== ABC transporter domain-containing protein (SAOUHSC_00637) in Staphylococcus aureus [Q2G2L2] ==

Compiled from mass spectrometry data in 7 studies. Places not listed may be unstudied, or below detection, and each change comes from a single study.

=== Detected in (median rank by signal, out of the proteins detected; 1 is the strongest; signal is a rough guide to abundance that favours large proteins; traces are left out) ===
cultured cells: no. 750 of 1500 (6 studies, 190 to 990)

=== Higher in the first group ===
Staphylococcus aureus NCTC 8325 cells grown in B medium; sorafenib-resistant isolate (1st) vs wild type: 1.8× (n=4)
ciprofloxacin-resistant Staphylococcus aureus (strain NCTC 8325 background); A549 cell infection environment vs TSB medium: 3.8× (n=3)
ciprofloxacin-sensitive Staphylococcus aureus (strain NCTC 8325 background); A549 cell infection environment vs TSB medium: 2.1× (n=3)
Staphylococcus aureus USA300 JE2 strains grown in Mueller-Hinton broth; monensin-resistant mutant 1 vs susceptible parent strain: 1.7× (n=2)
Staphylococcus aureus USA300 JE2 strains grown in Mueller-Hinton broth; monensin-resistant mutant 2 vs susceptible parent strain: 2.5× (n=2)
Staphylococcus aureus USA300 JE2 strains grown in Mueller-Hinton broth; monensin-resistant mutant 3 vs susceptible parent strain: 1.7× (n=2)
Staphylococcus aureus USA300 JE2 strains grown in Mueller-Hinton broth; monensin-resistant mutant 4 vs susceptible parent strain: 2.4× (n=2)

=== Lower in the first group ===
ciprofloxacin-resistant Staphylococcus aureus (strain NCTC 8325 background) vs ciprofloxacin-sensitive Staphylococcus aureus (strain NCTC 8325 background); ciprofloxacin-resistant vs ciprofloxacin-sensitive strain, both in TSB medium: 3.3× (n=3)
Staphylococcus aureus NCTC 8325 cultures in stationary growth phase; 3.13 µM I16 vs DMSO, stationary phase: 2.1× (n=3)